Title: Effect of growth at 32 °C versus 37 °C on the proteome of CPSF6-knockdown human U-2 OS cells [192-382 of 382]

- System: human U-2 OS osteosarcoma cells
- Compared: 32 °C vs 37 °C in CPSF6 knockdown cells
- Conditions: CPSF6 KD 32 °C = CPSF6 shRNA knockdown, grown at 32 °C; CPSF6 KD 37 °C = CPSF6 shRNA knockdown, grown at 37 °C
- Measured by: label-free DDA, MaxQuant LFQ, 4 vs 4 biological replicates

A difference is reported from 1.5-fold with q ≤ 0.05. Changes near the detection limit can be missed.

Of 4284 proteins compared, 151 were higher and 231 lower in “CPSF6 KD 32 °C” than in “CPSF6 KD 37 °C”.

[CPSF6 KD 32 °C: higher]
UBR5 (E3 ubiquitin-protein ligase UBR5) [O95071]: 1.7×, 4/4 agree; IFRD2 (Interferon-related developmental regulator 2) [Q12894]: 1.7×, 4/4 agree; SEC11C (Signal peptidase complex catalytic subunit SEC11C) [Q9BY50]: 1.7×, 4/4 agree; VRK1 (Serine/threonine-protein kinase VRK1) [Q99986]: 1.7×, 4/4 agree; AKAP8 (A-kinase anchor protein 8) [O43823]: 1.7×, 4/4 agree; KIF4A (Chromosome-associated kinesin KIF4A) [O95239]: 1.7×, 4/4 agree; CYP51A1 (Lanosterol 14-alpha demethylase) [Q16850]: 1.7×, 4/4 agree; TAX1BP3 (Tax1-binding protein 3) [O14907]: 1.7×, 4/4 agree; PRIM1 (DNA primase small subunit) [P49642]: 1.7×, 4/4 agree; TRIM27 (Zinc finger protein RFP) [P14373]: 1.7×, 2/2 agree; PPP2R1B (Serine/threonine-protein phosphatase 2A 65 kDa regulatory subunit A beta isoform) [P30154]: 1.6×, 4/4 agree; NCAPG2 (Condensin-2 complex subunit G2) [Q86XI2]: 1.6×, 4/4 agree; FDFT1 (Squalene synthase) [P37268]: 1.6×, 4/4 agree; RANBP6 (Ran-binding protein 6) [O60518]: 1.6×, 4/4 agree; DHX30 (ATP-dependent RNA helicase DHX30) [Q7L2E3]: 1.6×, 4/4 agree; GINS4 (DNA replication complex GINS protein SLD5) [Q9BRT9]: 1.6×, 4/4 agree; CRABP2 (Cellular retinoic acid-binding protein 2) [P29373]: 1.6×, 4/4 agree; ABCF3 (ATP-binding cassette sub-family F member 3) [Q9NUQ8]: 1.6×, 4/4 agree; UBLCP1 (Ubiquitin-like domain-containing CTD phosphatase 1) [Q8WVY7]: 1.6×, 4/4 agree; PSPC1 (Paraspeckle component 1) [Q8WXF1]: 1.6×, 4/4 agree.
SDC4 (Syndecan-4) [P31431]: 1.6×, 4/4 agree; DHX8 (ATP-dependent RNA helicase DHX8) [Q14562]: 1.6×, 4/4 agree; USP3 (Ubiquitin carboxyl-terminal hydrolase 3) [Q9Y6I4]: 1.6×, 4/4 agree; PPIH (Peptidyl-prolyl cis-trans isomerase H) [O43447]: 1.6×, 4/4 agree; AARSD1 (Alanyl-tRNA editing protein Aarsd1) [Q9BTE6]: 1.6×, 4/4 agree; THEM4 (Acyl-coenzyme A thioesterase THEM4) [Q5T1C6]: 1.6×, 4/4 agree; DDX21 (Nucleolar RNA helicase 2) [Q9NR30]: 1.6×, 4/4 agree; RETREG3 (Reticulophagy regulator 3) [Q86VR2]: 1.6×, 4/4 agree; PRC1 (Protein regulator of cytokinesis 1) [O43663]: 1.6×, 4/4 agree; ZNG1A/ZNG1B/ZNG1E/… (Zinc-regulated GTPase metalloprotein activator 1A) [Q9BRT8]: 1.6×, 4/4 agree; NT5C (5'(3')-deoxyribonucleotidase, cytosolic type) [Q8TCD5]: 1.6×, 4/4 agree; TAGLN (Transgelin) [Q01995]: 1.6×, 4/4 agree; PWP1 (Periodic tryptophan protein 1 homolog) [Q13610]: 1.6×, 4/4 agree; GRWD1 (Glutamate-rich WD repeat-containing protein 1) [Q9BQ67]: 1.6×, 4/4 agree; CENPU (Centromere protein U) [Q71F23]: 1.6×, 4/4 agree; DUT (Deoxyuridine 5'-triphosphate nucleotidohydrolase, mitochondrial) [P33316]: 1.6×, 4/4 agree; NUF2 (Kinetochore protein Nuf2) [Q9BZD4]: 1.6×, 4/4 agree; UAP1 (UDP-N-acetylhexosamine pyrophosphorylase) [Q16222]: 1.6×, 4/4 agree; FUS (RNA-binding protein FUS) [P35637]: 1.5×, 4/4 agree; TXNL1 (Thioredoxin-like protein 1) [O43396]: 1.5×, 4/4 agree.
DDX39A (ATP-dependent RNA helicase DDX39A) [O00148]: 1.5×, 4/4 agree; CBX3 (Chromobox protein homolog 3) [Q13185]: 1.5×, 4/4 agree; EIF5 (Eukaryotic translation initiation factor 5) [P55010]: 1.5×, 4/4 agree; MTHFD1L (Monofunctional C1-tetrahydrofolate synthase, mitochondrial) [Q6UB35]: 1.5×, 4/4 agree; NUDCD2 (NudC domain-containing protein 2) [Q8WVJ2]: 1.5×, 4/4 agree; CD109 (CD109 antigen) [Q6YHK3]: 1.5×, 4/4 agree; PRIM2 (DNA primase large subunit) [P49643]: 1.5×, 4/4 agree; PISD (Phosphatidylserine decarboxylase proenzyme, mitochondrial) [Q9UG56]: 1.5×, 4/4 agree; CDC42EP1 (Cdc42 effector protein 1) [Q00587]: 1.5×, 4/4 agree; MAT2A (S-adenosylmethionine synthase isoform type-2) [P31153]: 1.5×, 4/4 agree; TRIM47 (E3 ubiquitin-protein ligase TRIM47) [Q96LD4]: 1.5×, 4/4 agree; WBP11 (WW domain-binding protein 11) [Q9Y2W2]: 1.5×, 4/4 agree; TMSB10 (Thymosin beta-10) [P63313]: 1.5×, 4/4 agree; ZMYM3 (Zinc finger MYM-type protein 3) [Q14202]: 1.5×, 4/4 agree; LANCL2 (LanC-like protein 2) [Q9NS86]: 1.5×, 4/4 agree; DDX5 (Probable ATP-dependent RNA helicase DDX5) [P17844]: 1.5×, 4/4 agree; NSMCE2 (E3 SUMO-protein ligase NSE2) [Q96MF7]: 1.5×, 4/4 agree; USP34 (Ubiquitin carboxyl-terminal hydrolase 34) [Q70CQ2]: 1.5×, 4/4 agree; LIMA1 (LIM domain and actin-binding protein 1) [Q9UHB6]: 1.5×, 4/4 agree; FASTKD2 (FAST kinase domain-containing protein 2, mitochondrial) [Q9NYY8]: 1.5×, 4/4 agree.
FXR2 (RNA-binding protein FXR2) [P51116]: 1.5×, 4/4 agree; ADRM1 (Proteasomal ubiquitin receptor ADRM1) [Q16186]: 1.5×, 4/4 agree; DCAKD (Dephospho-CoA kinase domain-containing protein) [Q8WVC6]: 1.5×, 4/4 agree; POMP (Proteasome maturation protein) [Q9Y244]: 1.5×, 4/4 agree; CTPS1 (CTP synthase 1) [P17812]: 1.5×, 4/4 agree; PUM2 (Pumilio homolog 2) [Q8TB72]: 1.5×, 4/4 agree; UBTF (Nucleolar transcription factor 1) [P17480]: 1.5×, 4/4 agree.

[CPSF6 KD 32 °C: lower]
VPS13C (Intermembrane lipid transfer protein VPS13C) [Q709C8]: 1.7×, 4/4 agree; ZNF622 (Cytoplasmic 60S subunit biogenesis factor ZNF622) [Q969S3]: 1.7×, 4/4 agree; CUL4A (Cullin-4A) [Q13619]: 1.7×, 4/4 agree; PDXDC1 (Pyridoxal-dependent decarboxylase domain-containing protein 1) [Q6P996]: 1.7×, 4/4 agree; NDUFS4 (NADH dehydrogenase [ubiquinone] iron-sulfur protein 4, mitochondrial) [O43181]: 1.7×, 4/4 agree; C11orf54 (Ester hydrolase C11orf54) [Q9H0W9]: 1.7×, 4/4 agree; CPD (Carboxypeptidase D) [O75976]: 1.7×, 4/4 agree; LNPK (Endoplasmic reticulum junction formation protein lunapark) [Q9C0E8]: 1.7×, 3/3 agree; HSPA1A/HSPA1B (Heat shock 70 kDa protein 1A) [P0DMV8]: 1.7×, 4/4 agree; CHMP2B (Charged multivesicular body protein 2b) [Q9UQN3]: 1.7×, 4/4 agree; CTSB (Cathepsin B) [P07858]: 1.7×, 4/4 agree; CRELD2 (Protein disulfide isomerase CRELD2) [Q6UXH1]: 1.7×, 4/4 agree; CTNNB1 (Catenin beta-1) [P35222]: 1.7×, 4/4 agree; CNN3 (Calponin-3) [Q15417]: 1.7×, 4/4 agree; NME3 (Nucleoside diphosphate kinase 3) [Q13232]: 1.7×, 4/4 agree; SAMHD1 (Deoxynucleoside triphosphate triphosphohydrolase SAMHD1) [Q9Y3Z3]: 1.7×, 4/4 agree.
GDF15 (Growth/differentiation factor 15) [Q99988]: 1.7×, 2/2 agree; ASAH1 (Acid ceramidase) [Q13510]: 1.7×, 4/4 agree; LAMA5 (Laminin subunit alpha-5) [O15230]: 1.7×, 3/3 agree; RTN2 (Reticulon-2) [O75298]: 1.7×, 3/3 agree; ENDOD1 (Endonuclease domain-containing 1 protein) [O94919]: 1.7×, 3/3 agree; THY1 (Thy-1 membrane glycoprotein) [P04216]: 1.7×, 4/4 agree; NDUFS1 (NADH-ubiquinone oxidoreductase 75 kDa subunit, mitochondrial) [P28331]: 1.7×, 4/4 agree; OCLN (Occludin) [Q16625]: 1.7×, 4/4 agree; NDUFB3 (NADH dehydrogenase [ubiquinone] 1 beta subcomplex subunit 3) [O43676]: 1.7×, 4/4 agree; HIBCH (3-hydroxyisobutyryl-CoA hydrolase, mitochondrial) [Q6NVY1]: 1.7×, 4/4 agree; ERGIC1 (Endoplasmic reticulum-Golgi intermediate compartment protein 1) [Q969X5]: 1.7×, 4/4 agree; COLGALT1 (Procollagen galactosyltransferase 1) [Q8NBJ5]: 1.7×, 4/4 agree; EDIL3 (EGF-like repeat and discoidin I-like domain-containing protein 3) [O43854]: 1.7×, 4/4 agree; ACSS2 (Acetyl-coenzyme A synthetase, cytoplasmic) [Q9NR19]: 1.7×, 4/4 agree; CTSL (Procathepsin L) [P07711]: 1.7×, 4/4 agree; DDAH1 (N(G),N(G)-dimethylarginine dimethylaminohydrolase 1) [O94760]: 1.7×, 4/4 agree.
SLC25A4 (ADP/ATP translocase 1) [P12235]: 1.7×, 3/3 agree; HIBADH (3-hydroxyisobutyrate dehydrogenase, mitochondrial) [P31937]: 1.7×, 4/4 agree; TRMT1L (tRNA (guanine(27)-N(2))-dimethyltransferase) [Q7Z2T5]: 1.7×, 4/4 agree; TMEM65 (Transmembrane protein 65) [Q6PI78]: 1.7×, 4/4 agree; CTSD (Cathepsin D) [P07339]: 1.7×, 4/4 agree; NTM (Neurotrimin) [Q9P121]: 1.7×, 4/4 agree; MYEF2 (Myelin expression factor 2) [Q9P2K5]: 1.7×, 4/4 agree; ACTR1B (Beta-centractin) [P42025]: 1.7×, 4/4 agree; NUP210 (Nuclear pore membrane glycoprotein 210) [Q8TEM1]: 1.7×, 4/4 agree; GLB1 (Beta-galactosidase) [P16278]: 1.7×, 4/4 agree; LRP1 (Prolow-density lipoprotein receptor-related protein 1) [Q07954]: 1.7×, 4/4 agree; HEXB (Beta-hexosaminidase subunit beta) [P07686]: 1.7×, 4/4 agree; SUN1 (SUN domain-containing protein 1) [O94901]: 1.7×, 4/4 agree; HSPA12A (Heat shock 70 kDa protein 12A) [O43301]: 1.6×, 4/4 agree; MROH1 (Maestro heat-like repeat-containing protein family member 1) [Q8NDA8]: 1.6×, 4/4 agree; ITGB1 (Integrin beta-1) [P05556]: 1.6×, 4/4 agree.
PCYOX1 (Prenylcysteine oxidase 1) [Q9UHG3]: 1.6×, 4/4 agree; TPM1 (Tropomyosin alpha-1 chain) [P09493]: 1.6×, 4/4 agree; MT-ND5 (NADH-ubiquinone oxidoreductase chain 5) [P03915]: 1.6×, 2/2 agree; EHD3 (EH domain-containing protein 3) [Q9NZN3]: 1.6×, 3/3 agree; MRC2 (C-type mannose receptor 2) [Q9UBG0]: 1.6×, 4/4 agree; NDUFV2 (NADH dehydrogenase [ubiquinone] flavoprotein 2, mitochondrial) [P19404]: 1.6×, 4/4 agree; CYFIP2 (Cytoplasmic FMR1-interacting protein 2) [Q96F07]: 1.6×, 4/4 agree; ACP6 (Lysophosphatidic acid phosphatase type 6) [Q9NPH0]: 1.6×, 4/4 agree; ENO2 (Gamma-enolase) [P09104]: 1.6×, 4/4 agree; PAM (Peptidyl-glycine alpha-amidating monooxygenase) [P19021]: 1.6×, 4/4 agree; AKT3 (RAC-gamma serine/threonine-protein kinase) [Q9Y243]: 1.6×, 4/4 agree; TST (Thiosulfate sulfurtransferase) [Q16762]: 1.6×, 4/4 agree; USO1 (General vesicular transport factor p115) [O60763]: 1.6×, 4/4 agree; NME7 (Nucleoside diphosphate kinase homolog 7) [Q9Y5B8]: 1.6×, 4/4 agree; TOLLIP (Toll-interacting protein) [Q9H0E2]: 1.6×, 4/4 agree; ABLIM1 (Actin-binding LIM protein 1) [O14639]: 1.6×, 4/4 agree.
IVD (Isovaleryl-CoA dehydrogenase, mitochondrial) [P26440]: 1.6×, 4/4 agree; LRRC1 (Leucine-rich repeat-containing protein 1) [Q9BTT6]: 1.6×, 4/4 agree; IDS (Iduronate 2-sulfatase) [P22304]: 1.6×, 3/3 agree; MMP14 (Matrix metalloproteinase-14) [P50281]: 1.6×, 4/4 agree; GLRX (Glutaredoxin-1) [P35754]: 1.6×, 4/4 agree; NDUFV1 (NADH dehydrogenase [ubiquinone] flavoprotein 1, mitochondrial) [P49821]: 1.6×, 4/4 agree; SGSH (N-sulphoglucosamine sulphohydrolase) [P51688]: 1.6×, 4/4 agree; PGM5 (Phosphoglucomutase-like protein 5) [Q15124]: 1.6×, 2/2 agree; B4GALT7 (Beta-1,4-galactosyltransferase 7) [Q9UBV7]: 1.6×, 2/2 agree; TARS2 (Threonine--tRNA ligase, mitochondrial) [Q9BW92]: 1.6×, 4/4 agree; EDF1 (Endothelial differentiation-related factor 1) [O60869]: 1.6×, 4/4 agree; GXYLT1 (Glucoside xylosyltransferase 1) [Q4G148]: 1.6×, 4/4 agree; TRADD (Tumor necrosis factor receptor type 1-associated DEATH domain protein) [Q15628]: 1.6×, 4/4 agree; SPG7 (Mitochondrial inner membrane m-AAA protease component paraplegin) [Q9UQ90]: 1.6×, 2/2 agree; DNASE2 (Deoxyribonuclease-2-alpha) [O00115]: 1.6×, 4/4 agree; SERPINE2 (Glia-derived nexin) [P07093]: 1.6×, 4/4 agree.
CPOX (Oxygen-dependent coproporphyrinogen-III oxidase, mitochondrial) [P36551]: 1.6×, 4/4 agree; NDUFAF7 (Protein arginine methyltransferase NDUFAF7, mitochondrial) [Q7L592]: 1.6×, 4/4 agree; TM9SF1 (Transmembrane 9 superfamily member 1) [O15321]: 1.6×, 4/4 agree; CACNA2D1 (Voltage-dependent calcium channel subunit alpha-2/delta-1) [P54289]: 1.6×, 4/4 agree; ALDH5A1 (Succinate-semialdehyde dehydrogenase, mitochondrial) [P51649]: 1.6×, 4/4 agree; NDUFAF2 (NADH dehydrogenase [ubiquinone] 1 alpha subcomplex assembly factor 2) [Q8N183]: 1.6×, 4/4 agree; TPP2 (Tripeptidyl-peptidase 2) [P29144]: 1.6×, 4/4 agree; CD276 (CD276 antigen) [Q5ZPR3]: 1.6×, 4/4 agree; GAA (Lysosomal alpha-glucosidase) [P10253]: 1.5×, 4/4 agree; SPR (Sepiapterin reductase) [P35270]: 1.5×, 4/4 agree; KHDRBS3 (KH domain-containing, RNA-binding, signal transduction-associated protein 3) [O75525]: 1.5×, 4/4 agree; L2HGDH (L-2-hydroxyglutarate dehydrogenase, mitochondrial) [Q9H9P8]: 1.5×, 4/4 agree; OSBPL10 (Oxysterol-binding protein-related protein 10) [Q9BXB5]: 1.5×, 4/4 agree; CHID1 (Chitinase domain-containing protein 1) [Q9BWS9]: 1.5×, 4/4 agree; ASCC2 (Activating signal cointegrator 1 complex subunit 2) [Q9H1I8]: 1.5×, 4/4 agree; GM2A (Ganglioside GM2 activator) [P17900]: 1.5×, 4/4 agree.
LRRC4B (Leucine-rich repeat-containing protein 4B) [Q9NT99]: 1.5×, 4/4 agree; CALU (Calumenin) [O43852]: 1.5×, 4/4 agree; AGRN (Agrin) [O00468]: 1.5×, 4/4 agree; PCCA (Propionyl-CoA carboxylase alpha chain, mitochondrial) [P05165]: 1.5×, 3/3 agree; PLOD2 (Procollagen-lysine,2-oxoglutarate 5-dioxygenase 2) [O00469]: 1.5×, 4/4 agree; ACSF2 (Medium-chain acyl-CoA ligase ACSF2, mitochondrial) [Q96CM8]: 1.5×, 4/4 agree; NDUFA2 (NADH dehydrogenase [ubiquinone] 1 alpha subcomplex subunit 2) [O43678]: 1.5×, 4/4 agree; SUGP2 (SURP and G-patch domain-containing protein 2) [Q8IX01]: 1.5×, 4/4 agree; PCCB (Propionyl-CoA carboxylase beta chain, mitochondrial) [P05166]: 1.5×, 4/4 agree; HDLBP (Vigilin) [Q00341]: 1.5×, 4/4 agree; ARPC5L (Actin-related protein 2/3 complex subunit 5-like protein) [Q9BPX5]: 1.5×, 2/2 agree; PYCR1 (Pyrroline-5-carboxylate reductase 1, mitochondrial) [P32322]: 1.5×, 4/4 agree; RCN2 (Reticulocalbin-2) [Q14257]: 1.5×, 4/4 agree; INPP4B (Inositol polyphosphate 4-phosphatase type II) [O15327]: 1.5×, 4/4 agree; VPS50 (Syndetin) [Q96JG6]: 1.5×, 4/4 agree; RPL22L1 (Ribosomal protein eL22-like) [Q6P5R6]: 1.5×, 4/4 agree.
ACAA2 (3-ketoacyl-CoA thiolase, mitochondrial) [P42765]: 1.5×, 4/4 agree; NDUFB8 (NADH dehydrogenase [ubiquinone] 1 beta subcomplex subunit 8, mitochondrial) [O95169]: 1.5×, 3/3 agree; HEMK2 (Methyltransferase HEMK2) [Q9Y5N5]: 1.5×, 4/4 agree; CLCN7 (H(+)/Cl(-) exchange transporter 7) [P51798]: 1.5×, 2/2 agree; RRBP1 (Ribosome-binding protein 1) [Q9P2E9]: 1.5×, 4/4 agree; CADM4 (Cell adhesion molecule 4) [Q8NFZ8]: 1.5×, 3/3 agree; TRNT1 (CCA tRNA nucleotidyltransferase 1, mitochondrial) [Q96Q11]: 1.5×, 4/4 agree; SNCA (Alpha-synuclein) [P37840]: 1.5×, 3/3 agree; STXBP1 (Syntaxin-binding protein 1) [P61764]: 1.5×, 4/4 agree; NECTIN2 (Nectin-2) [Q92692]: 1.5×, 4/4 agree; NDUFA10 (NADH dehydrogenase [ubiquinone] 1 alpha subcomplex subunit 10, mitochondrial) [O95299]: 1.5×, 4/4 agree; LPCAT1 (Lysophosphatidylcholine acyltransferase 1) [Q8NF37]: 1.5×, 4/4 agree.